# CARS1 Cysteine--tRNA ligase, cytoplasmic in Equus caballus

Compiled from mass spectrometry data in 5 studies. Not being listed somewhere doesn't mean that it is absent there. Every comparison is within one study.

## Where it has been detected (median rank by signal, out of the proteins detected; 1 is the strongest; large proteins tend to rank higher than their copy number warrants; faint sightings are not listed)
- myofibroblasts: rank 350 of 3200 (1 study)
- left ventricle: rank 1500 of 2700 (1 study)
- left atrium: rank 1600 of 2800 (2 studies, 1500 to 1600)
- right atrium: rank 1700 of 3000 (1 study)
- deep digital flexor tendon: rank 2000 of 3900 (1 study)
- superficial digital flexor tendon: rank 2300 of 4600 (1 study)
- common digital extensor tendon: rank 2200 of 3800 (1 study)
- articular cartilage: rank 2100 of 3000 (1 study)